## Pseudomonas putida dctD-II, C4-dicarboxylate transport transcriptional regulatory protein

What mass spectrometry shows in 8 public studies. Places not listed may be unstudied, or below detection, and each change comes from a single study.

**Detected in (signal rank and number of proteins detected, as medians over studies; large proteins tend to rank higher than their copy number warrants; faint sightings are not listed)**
cultured cells — no. 1100 of 2100 (8 studies, middle half 920 to 1200)

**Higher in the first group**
isoprenol vs no isoprenol — Pseudomonas putida KT2440 strain HGL0638 cultured in M9 glucose medium — 7.9x (n=3)
CRISPRi PP_0812+PP_0813+PP_1317 vs control strain — Pseudomonas putida KT2440 CRISPRi strains engineered for isoprenol production — 11x (n=3)
CRISPRi PP_0812+PP_0815+PP_2136 vs control strain — Pseudomonas putida KT2440 CRISPRi strains engineered for isoprenol production — 11x (n=3)
CRISPRi PP_0813+PP_0814+PP_0815 vs control strain — Pseudomonas putida KT2440 CRISPRi strains engineered for isoprenol production — 9.5x (n=3)